== Metabolites in conditioned culture medium of human endometrial mesenchymal stem cells from donors not using oral contraceptives ==

Endometrial mesenchymal stem cells were isolated from the menstrual shedding of women who were not taking oral contraceptives, then grown in culture through three passages. Fresh medium was added 24 hours before the end of each passage, and that conditioned medium was collected and analysed directly by a targeted panel covering amino acids, biogenic amines, acylcarnitines, phosphatidylcholines, lysophosphatidylcholines and sphingomyelins. Such a profile mixes what the cells released or consumed with the components of the medium itself.

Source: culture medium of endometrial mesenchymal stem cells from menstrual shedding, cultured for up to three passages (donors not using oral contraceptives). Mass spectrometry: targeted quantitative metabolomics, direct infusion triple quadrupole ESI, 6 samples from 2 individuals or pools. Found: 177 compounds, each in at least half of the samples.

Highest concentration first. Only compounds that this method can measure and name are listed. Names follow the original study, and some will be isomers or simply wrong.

Hexose; Glutamine; Glutamic acid; Lysine; Valine; Threonine; Leucine; Isoleucine; Glycine; Alanine; Phenylalanine; Tyrosine; Arginine; Proline; Serine; Aspartic acid; Histidine; Methionine; Asparagine; Tryptophan; Ornithine; Creatinine; Hydroxyproline; Taurine; Citrulline; Carnosine; LPC 14:0; PC 34:1.
Methionine sulfoxide; SM with a 16:0 acyl chain; Carnitine; PC 36:1; 2-Aminoadipic acid; LPC 16:0; SM with a 24:1 acyl chain; PC 38:4; PC 36:2; PC 40:6; LPC 18:1; LPC 18:0; PC 38:3; PC 38:5; NG,NG-Dimethylarginine; PC 40:5; SM with a 18:0 acyl chain; SM with a 24:0 acyl chain; Sarcosine; SDMA; PC 38:6; Kynurenine; PC 32:0; CAR 2:0; PC O-42:5; PC 34:2; CAR 5:0;OH or CAR 4:0;DC;Me; PC 36:4.
PC 36:3; PC O-36:1; SM with a 16:1 acyl chain; PC O-34:1; SM 22:1;O3; PC 26:0; PC 32:1; LPC 24:0; LPC 16:1; PC O-42:0; Serotonin; PC 36:0; SM 22:2;O3; SM with a 18:1 acyl chain; CAR 3:0; PC 30:0; PC O-34:2; CAR 4:0; SM 16:1;O3; PC O-36:2; LPC 26:0; LPC 18:2; PC 40:1; PC 40:4; PC O-38:6; PC O-30:2; PC O-40:6; PC O-40:5.
LPC 20:4; LPC 17:0; PC O-36:0; PC O-38:3; SM 14:1;O3; PC O-38:4; Spermine: seen in 5 of 6; PC O-38:5; PC 38:0; LPC 20:3; PC O-34:0; PC O-32:1; PC O-40:4; PC 38:1; CAR 5:0; PC O-38:2; PC O-36:5; PC O-38:1; PC O-38:0; PC 42:6; PC O-36:4; PC O-36:3; PC O-40:3; PC 32:2; PC 36:5; CAR 8:0; CAR 12:0;O2; PC 42:1.
CAR 10:1; CAR 10:0; Spermidine; Fumarylcarnitine; PC O-30:0; LPC 28:0; CAR 12:1; PC O-44:4; PC 28:1; PC 42:2; PC 40:3; Putrescine; PC 34:3; PC O-40:2; SM 24:1;O3; CAR 12:0; PC O-42:1; PC O-32:2; PC 42:0; Butenylcarnitine; PC O-44:5; PC O-40:1; PC 42:5; Hexenoylcarnitine; PC 36:6; SM with a 26:1 acyl chain; CAR 10:2; PC O-34:3.
PC O-44:6; PC O-30:1; Tiglylcarnitine; PC 40:2; PC O-42:3; PC O-44:3; LPC 28:1; PC 42:4; Glutaconylcarnitine; Hydroxyoctadecenoylcarnitine; CAR 3:0;DC; CAR 14:2; PC 24:0; PC O-42:2; CAR 5:0;O2; CAR 14:0; CAR 16:1; SM with a 26:0 acyl chain; Hydroxypropionylcarnitine; PC 34:4; Propenylcarnitine; Hydroxyhexadecadienylcarnitine; Hydroxytetradecenoylcarnitine; CAR 18:1; CAR 16:0; CAR 9:0; Pimelylcarnitine; PC 32:3.
SM with a 22:3 acyl chain: seen in 5 of 6; LPC 26:1; Hydroxytetradecadienylcarnitine; SM with a 20:2 acyl chain: seen in 5 of 6; Hydroxyhexadecenoylcarnitine; CAR 14:1; CAR 16:0;OH; CAR 18:0; PC 30:2: seen in 3 of 6.

Hexose and free amino acids such as glutamine, glutamic acid, lysine and the branched-chain amino acids sit at the top, in line with the composition of standard culture medium after a single day of conditioning. The medium's own ingredients therefore largely set the ranking, and it should not be read as a direct measure of cellular output. The six replicates are successive passages from only two donors.